**dhod-1 (Dihydroorotate dehydrogenase (quinone), mitochondrial) in Caenorhabditis elegans [O01815]**

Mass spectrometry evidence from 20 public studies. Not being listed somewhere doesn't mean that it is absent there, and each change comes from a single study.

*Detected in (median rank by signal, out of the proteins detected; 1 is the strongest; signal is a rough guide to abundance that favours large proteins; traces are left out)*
- intestine [rank 630 of 2100 (1 study)]
- whole animal [rank 1500 of 5000 (3 studies, 1200 to 1500)]
- young adult [rank 1800 of 5200 (2 studies, 1700 to 1900)]
- larva [rank 1400 of 3300 (1 study)]
- whole body [rank 1900 of 5100 (4 studies, 1600 to 2100)]
- whole organism [rank 1700 of 4100 (6 studies, 1300 to 2000)]
- gonad [rank 1700 of 2500 (1 study)]
- dauer larva [rank 2100 of 3100 (1 study)]

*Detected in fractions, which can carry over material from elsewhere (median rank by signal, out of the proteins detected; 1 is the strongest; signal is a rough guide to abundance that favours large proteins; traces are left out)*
- whole-animal lysate, insoluble fraction [rank 680 of 2700 (1 study)]

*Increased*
- L3 larvae (exiting dauer) vs dauer larvae, in whole daf-2(e1370) mutant Caenorhabditis elegans larvae: 3.9-fold (n=3)

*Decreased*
- UV-B (60 mJ/cm2, 6 h) vs mock treatment, in whole L1 larvae of Caenorhabditis elegans (wild type N2): 1.6-fold (n=5)
- UV-B (60 mJ/cm2, 6 h) vs mock treatment, in whole L1 larvae of Caenorhabditis elegans lin-52(n771) mutants: 1.6-fold (n=5)
- day 6 vs day 0, wild type, in insoluble protein aggregates from Caenorhabditis elegans: 2.4-fold (n=3)
- day 5 vs day 1 of adulthood, wild type, in whole adult C. elegans worms: 1.8-fold (n=4)
- day 15 vs day 1 of adulthood, wild type, in whole adult C. elegans worms: 1.8-fold (n=4)

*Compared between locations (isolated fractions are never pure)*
- gonad vs intestine, single-worm tissue, in Caenorhabditis elegans: 11-fold lower (n=6)
- gonad vs intestine, tissue pooled from five worms, in Caenorhabditis elegans: 7.4-fold lower (n=4)
- gonad vs intestine, in Caenorhabditis elegans: 9.9-fold lower (n=3)